**Periplakin (PPL) in Canis lupus**

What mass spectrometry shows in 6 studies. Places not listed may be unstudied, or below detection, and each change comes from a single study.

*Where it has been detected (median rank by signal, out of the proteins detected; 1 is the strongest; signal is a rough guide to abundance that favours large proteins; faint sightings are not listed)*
mammary tumor  #110 of 2000 (1 study)
SI-6 cells (Canis lupus familiaris with Influenza A virus)  #140 of 1300 (1 study)
MDCK cells (Canis lupus familiaris with Influenza A virus)  #220 of 1300 (1 study)
cerebrospinal fluid  #490 of 1000 (1 study)
endothelial colony-forming cells  #1400 of 7200 (1 study)

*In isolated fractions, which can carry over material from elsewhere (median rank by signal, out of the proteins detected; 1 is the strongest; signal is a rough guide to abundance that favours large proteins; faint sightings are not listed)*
MDCK cells, extracellular vesicles  #57 of 570 (1 study)

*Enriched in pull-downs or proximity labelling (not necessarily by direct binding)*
streptavidin pull-downs of APEX2 proximity-labelled proteins from MDCK-II cells; Pals1-APEX2-EGFP with H2O2 (0 min) vs no-peroxide control: 9.2x (n=3)